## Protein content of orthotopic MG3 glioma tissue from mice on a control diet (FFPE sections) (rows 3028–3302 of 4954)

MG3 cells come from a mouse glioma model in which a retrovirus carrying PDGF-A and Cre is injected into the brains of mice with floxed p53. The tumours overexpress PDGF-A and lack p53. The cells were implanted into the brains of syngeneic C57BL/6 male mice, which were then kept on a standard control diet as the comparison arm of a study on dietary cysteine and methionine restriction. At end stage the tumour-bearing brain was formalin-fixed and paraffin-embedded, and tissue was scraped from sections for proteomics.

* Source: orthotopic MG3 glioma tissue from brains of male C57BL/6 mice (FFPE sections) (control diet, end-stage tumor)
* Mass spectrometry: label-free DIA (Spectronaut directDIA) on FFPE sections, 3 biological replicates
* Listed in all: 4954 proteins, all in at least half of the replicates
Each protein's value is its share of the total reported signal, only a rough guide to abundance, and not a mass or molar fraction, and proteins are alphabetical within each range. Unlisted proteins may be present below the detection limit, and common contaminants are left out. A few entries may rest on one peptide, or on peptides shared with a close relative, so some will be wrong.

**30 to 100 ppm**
gene,name
Abhd4,(Lyso)-N-acylphosphatidylethanolamine lipase
Abhd6,Monoacylglycerol lipase ABHD6
Acad10,Acyl-CoA dehydrogenase family member 10
Acadsb,"Short/branched chain specific acyl-CoA dehydrogenase, mitochondrial"
Adam10,Disintegrin and metalloproteinase domain-containing protein 10
Adam22,Disintegrin and metalloproteinase domain-containing protein 22
Ak5,Adenylate kinase isoenzyme 5
Akap5,A-kinase anchor protein 5
Akr1c13,Aldo-keto reductase family 1 member C13
Akr1e2,"1,5-anhydro-D-fructose reductase"
Akt1,RAC-alpha serine/threonine-protein kinase
Aldh1b1,"Aldehyde dehydrogenase X, mitochondrial"
Alg5,Dolichyl-phosphate beta-glucosyltransferase
Alkbh5,RNA demethylase ALKBH5
Amigo1,Amphoterin-induced protein 1
Amn,Protein amnionless
Anapc4,Anaphase-promoting complex subunit 4
Apoo,MICOS complex subunit Mic26
Arfgef2,Brefeldin A-inhibited guanine nucleotide-exchange protein 2
Armc10,Armadillo repeat-containing protein 10
Ascc1,Activating signal cointegrator 1 complex subunit 1
Atp13a1,Endoplasmic reticulum transmembrane helix translocase
Atpaf1,ATP synthase mitochondrial F1 complex assembly factor 1
Atxn2,Ataxin-2
B3galt6,"Beta-1,3-galactosyltransferase 6"
Bckdhb,"2-oxoisovalerate dehydrogenase subunit beta, mitochondrial"
Bola1,BolA-like protein 1
Bop1,Ribosome biogenesis protein BOP1
C1qb,Complement C1q subcomponent subunit B
Calb1,Calbindin
Caskin1,Caskin-1
Cbx1,Chromobox protein homolog 1
Cc2d1b,Coiled-coil and C2 domain-containing protein 1B
Ccdc12,Coiled-coil domain-containing protein 12
Ccnk,Cyclin-K
Cd2ap,CD2-associated protein
Cd2bp2,CD2 antigen cytoplasmic tail-binding protein 2
Cdh2,Cadherin-2
Cdkn2aip,CDKN2A-interacting protein
Ces2a,Pyrethroid hydrolase Ces2a
Ces3b,Carboxylesterase 3B
Cherp,Calcium homeostasis endoplasmic reticulum protein
Chga,Chromogranin-A
Clns1a,Methylosome subunit pICln
Cnnm1,Metal transporter CNNM1
Cnot2,CCR4-NOT transcription complex subunit 2
Cog2,Conserved oligomeric Golgi complex subunit 2
Col16a1,Collagen alpha-1(XVI) chain
Col9a1,Collagen alpha-1(IX) chain
Comtd1,Catechol O-methyltransferase domain-containing protein 1
Cplx1,Complexin-1
Cpsf4,Cleavage and polyadenylation specificity factor subunit 4
Crtac1,Cartilage acidic protein 1
Csad,Cysteine sulfinic acid decarboxylase
Csnk1g3,Casein kinase I isoform gamma-3
Cstf3,Cleavage stimulation factor subunit 3
Ctsl,Procathepsin L
Cybc1,Cytochrome b-245 chaperone 1
Cyp20a1,Cytochrome P450 20A1
Cyp2c70,Cytochrome P450 2C70
Cyp2j6,Cytochrome P450 2J6
Diras1,GTP-binding protein Di-Ras1
Dnajc6,Auxilin
Dock3,Dedicator of cytokinesis protein 3
Dph1,2-(3-amino-3-carboxypropyl)histidine synthase subunit 1
Dst,Dystonin
Dynlt1,Dynein light chain Tctex-type 1
Ehhadh,Peroxisomal bifunctional enzyme
Eif2b1,Translation initiation factor eIF2B subunit alpha
Eif2b2,Translation initiation factor eIF2B subunit beta
Eipr1,EARP and GARP complex-interacting protein 1
Elmo1,Engulfment and cell motility protein 1
Emc7,Endoplasmic reticulum membrane protein complex subunit 7
Emd,Emerin
Emg1,Ribosomal RNA small subunit methyltransferase NEP1
Enoph1,Enolase-phosphatase E1
Enpp2,Autotaxin
Epm2aip1,EPM2A-interacting protein 1
Ergic3,Endoplasmic reticulum-Golgi intermediate compartment protein 3
Exoc2,Exocyst complex component 2
Exosc6,Exosome complex component MTR3
F11r,Junctional adhesion molecule A
Fdxr,"NADPH:adrenodoxin oxidoreductase, mitochondrial"
Fgf1,Fibroblast growth factor 1
Fgf12,Fibroblast growth factor 12
Flot1,Flotillin-1
Gabra1,Gamma-aminobutyric acid receptor subunit alpha-1
Gad1,Glutamate decarboxylase 1
Galc,Galactocerebrosidase
Ggcx,Vitamin K-dependent gamma-carboxylase
Gid8,Glucose-induced degradation protein 8 homolog
Gk,Glycerol kinase
Gla,Alpha-galactosidase A
Gnb4,Guanine nucleotide-binding protein subunit beta-4
Gnb5,Guanine nucleotide-binding protein subunit beta-5
Gng10,Guanine nucleotide-binding protein G(I)/G(S)/G(O) subunit gamma-10
Gpr37l1,G-protein coupled receptor 37-like 1
Gria4,Glutamate receptor 4
Grm5,Metabotropic glutamate receptor 5
Gtf2e1,General transcription factor IIE subunit 1
Heatr3,HEAT repeat-containing protein 3
Hgh1,Protein HGH1 homolog
Hint3,Adenosine 5'-monophosphoramidase HINT3
Hmgcs1,"Hydroxymethylglutaryl-CoA synthase, cytoplasmic"
Hoga1,"4-hydroxy-2-oxoglutarate aldolase, mitochondrial"
Ifit2,Interferon-induced protein with tetratricopeptide repeats 2
Ikbip,Inhibitor of nuclear factor kappa-B kinase-interacting protein
Ipo11,Importin-11
Isg20,Interferon-stimulated gene 20 kDa protein
Itih3,Inter-alpha-trypsin inhibitor heavy chain H3
Itm2b,Integral membrane protein 2B
Iws1,Protein IWS1 homolog
Kcna6,Potassium voltage-gated channel subfamily A member 6
L2hgdh,"L-2-hydroxyglutarate dehydrogenase, mitochondrial"
Lamtor5,Ragulator complex protein LAMTOR5
Lgals9,Galectin-9
Lpcat3,Lysophospholipid acyltransferase 5
Lrba,Lipopolysaccharide-responsive and beige-like anchor protein
Lss,Lanosterol synthase
Madd,MAP kinase-activating death domain protein
Mccc1,"Methylcrotonoyl-CoA carboxylase subunit alpha, mitochondrial"
Mdp1,Magnesium-dependent phosphatase 1
Mical1,[F-actin]-monooxygenase MICAL1
Mmut,"Methylmalonyl-CoA mutase, mitochondrial"
Mpdu1,Mannose-P-dolichol utilization defect 1 protein
Mrpl40,Large ribosomal subunit protein mL40
Mrps2,Small ribosomal subunit protein uS2m
Mthfd2,"Bifunctional methylenetetrahydrofolate dehydrogenase/cyclohydrolase, mitochondrial"
Mtnd5,NADH-ubiquinone oxidoreductase chain 5
Mycbp,c-Myc-binding protein
Nadk2,"NAD kinase 2, mitochondrial"
Nckap1l,Nck-associated protein 1-like
Nek7,Serine/threonine-protein kinase Nek7
Nelfb,Negative elongation factor B
Nfic,Nuclear factor 1 C-type
Nhp2,H/ACA ribonucleoprotein complex subunit 2
Nle1,Notchless protein homolog 1
Nrxn2,Neurexin-2
Nt5c2,Cytosolic purine 5'-nucleotidase
Ntrk3,NT-3 growth factor receptor
Nudt16l1,Tudor-interacting repair regulator protein
Nup214,Nuclear pore complex protein Nup214
Nup35,Nucleoporin NUP35
Nup62,Nuclear pore glycoprotein p62
Nup93,Nuclear pore complex protein Nup93
Nwd2,NACHT and WD repeat domain-containing protein 2
Oplah,5-oxoprolinase
Ostc,Oligosaccharyltransferase complex subunit OSTC
Pam,Peptidyl-glycine alpha-amidating monooxygenase
Parp9,Protein mono-ADP-ribosyltransferase PARP9
Pcbp4,Poly(rC)-binding protein 4
Pclo,Protein piccolo
Pde2a,"cGMP-dependent 3',5'-cyclic phosphodiesterase"
Pdk3,"[Pyruvate dehydrogenase (acetyl-transferring)] kinase isozyme 3, mitochondrial"
Pelp1,"Proline-, glutamic acid- and leucine-rich protein 1"
Pes1,Pescadillo homolog
Pip4k2b,Phosphatidylinositol 5-phosphate 4-kinase type-2 beta
Pithd1,PITH domain-containing protein 1
Pitrm1,"Presequence protease, mitochondrial"
Plcd1,"1-phosphatidylinositol 4,5-bisphosphate phosphodiesterase delta-1"
Pmvk,Phosphomevalonate kinase
Podxl2,Podocalyxin-like protein 2
Polr2e,"DNA-directed RNA polymerases I, II, and III subunit RPABC1"
Polr2k,"DNA-directed RNA polymerases I, II, and III subunit RPABC4"
Postn,Periostin
Ppfia3,Liprin-alpha-3
Ppp2r2c,Serine/threonine-protein phosphatase 2A 55 kDa regulatory subunit B gamma isoform
Ppp2r2d,Serine/threonine-protein phosphatase 2A 55 kDa regulatory subunit B delta isoform
Ppp3ca,Protein phosphatase 3 catalytic subunit alpha
Ppp4c,Serine/threonine-protein phosphatase 4 catalytic subunit
Ppp4r2,Serine/threonine-protein phosphatase 4 regulatory subunit 2
Pqbp1,Polyglutamine-binding protein 1
Prune1,Exopolyphosphatase PRUNE1
Prxl2b,Prostamide/prostaglandin F synthase
Ptgs2,Prostaglandin G/H synthase 2
Ptk7,Inactive tyrosine-protein kinase 7
Ptp4a1,Protein tyrosine phosphatase type IVA 1
Ptpn23,Tyrosine-protein phosphatase non-receptor type 23
Ptprn,Receptor-type tyrosine-protein phosphatase-like N
Pwp2,Periodic tryptophan protein 2 homolog
Q9D937,Uncharacterized protein C11orf98 homolog
Rab23,Ras-related protein Rab-23
Rab33b,Ras-related protein Rab-33B
Rabep1,Rab GTPase-binding effector protein 1
Rabgap1l,Rab GTPase-activating protein 1-like
Ranbp2,E3 SUMO-protein ligase RanBP2
Rbfox2/Rbfox1,RNA binding protein fox-1 homolog 2
Rbm22,Pre-mRNA-splicing factor RBM22
Rbm42,RNA-binding protein 42
Rdh11,Retinol dehydrogenase 11
Relch,RAB11-binding protein RELCH
Rgcc,Regulator of cell cycle RGCC
Riox2,Ribosomal oxygenase 2
Rnaseh2c,Ribonuclease H2 subunit C
Rpl22l1,Ribosomal protein eL22-like 1
Safb2,Scaffold attachment factor B2
Scamp3,Secretory carrier-associated membrane protein 3
Scamp5,Secretory carrier-associated membrane protein 5
Sdcbp,Syntenin-1
Sdr39u1,Epimerase family protein SDR39U1
Selenom,Selenoprotein M
Serhl,Serine hydrolase-like protein
Serpina1d,Alpha-1-antitrypsin 1-4
Serpinb1a,Leukocyte elastase inhibitor A
Serpinc1,Antithrombin-III
Sf3b6,Splicing factor 3B subunit 6
Sh3pxd2a,SH3 and PX domain-containing protein 2A
Shank1,SH3 and multiple ankyrin repeat domains protein 1
Shank3,SH3 and multiple ankyrin repeat domains protein 3
Shisa7,Protein shisa-7
Sipa1l1,Signal-induced proliferation-associated 1-like protein 1
Skt,Sickle tail protein
Slc33a1,Acetyl-coenzyme A transporter 1
Slc4a10,Sodium-driven chloride bicarbonate exchanger
Slc4a7,Sodium bicarbonate cotransporter 3
Slc6a17,Sodium-dependent neutral amino acid transporter SLC6A17
Slc8a2,Sodium/calcium exchanger 2
Slk,STE20-like serine/threonine-protein kinase
Smad1/Smad5,Mothers against decapentaplegic homolog 1
Smarcd1,SWI/SNF-related matrix-associated actin-dependent regulator of chromatin subfamily D member 1
Snapin,SNARE-associated protein Snapin
Snx17,Sorting nexin-17
Snx18,Sorting nexin-18
Sort1,Sortilin
Spcs3,Signal peptidase complex subunit 3
Srpra,Signal recognition particle receptor subunit alpha
Stam,Signal transducing adapter molecule 1
Stat2,Signal transducer and activator of transcription 2
Stim2,Stromal interaction molecule 2
Stk3,Serine/threonine-protein kinase 3
Stom,Stomatin
Stx18,Syntaxin-18
Supt6h,Transcription elongation factor SPT6
Svip,Small VCP/p97-interacting protein
Sypl1,Synaptophysin-like protein 1
Syt7,Synaptotagmin-7
Szrd1,SUZ RNA-binding domain-containing
Taco1,Translational activator of cytochrome c oxidase 1
Tagln,Transgelin
Tdrkh,Tudor and KH domain-containing protein
Tenm4,Teneurin-4
Thoc2,THO complex subunit 2
Thoc3,THO complex subunit 3
Thumpd3,tRNA (guanine(6)-N(2))-methyltransferase THUMP3
Timm29,Mitochondrial import inner membrane translocase subunit Tim29
Timm44,Mitochondrial import inner membrane translocase subunit TIM44
Tmem19,Transmembrane protein 19
Tmod3,Tropomodulin-3
Tor1aip1,Torsin-1A-interacting protein 1
Tprkb,EKC/KEOPS complex subunit Tprkb
Trip13,Pachytene checkpoint protein 2 homolog
Tsc22d4,TSC22 domain family protein 4
Tsfm,"Elongation factor Ts, mitochondrial"
Tsnax,Translin-associated protein X
Tspan31,Tetraspanin-31
Txlna,Alpha-taxilin
Uba3,NEDD8-activating enzyme E1 catalytic subunit
Ube2e3,Ubiquitin-conjugating enzyme E2 E3
Ubr2,E3 ubiquitin-protein ligase UBR2
Unc45a,Protein unc-45 homolog A
Uqcc1,Ubiquinol-cytochrome c reductase complex assembly factor 1
Usp15,Ubiquitin carboxyl-terminal hydrolase 15
Usp47,Ubiquitin carboxyl-terminal hydrolase 47
Vcpip1,Deubiquitinating protein VCPIP1
Vps36,Vacuolar protein-sorting-associated protein 36
Vps52,Vacuolar protein sorting-associated protein 52 homolog
Vti1a,Vesicle transport through interaction with t-SNAREs homolog 1A
Wbp11,WW domain-binding protein 11
Wdr12,Ribosome biogenesis protein WDR12
Yif1b,Protein YIF1B
Zc3h18,Zinc finger CCCH domain-containing protein 18
Zc3hav1,Zinc finger CCCH-type antiviral protein 1
Znf428,Zinc finger protein 428
Zpr1,Zinc finger protein ZPR1
Zzef1,Zinc finger ZZ-type and EF-hand domain-containing protein 1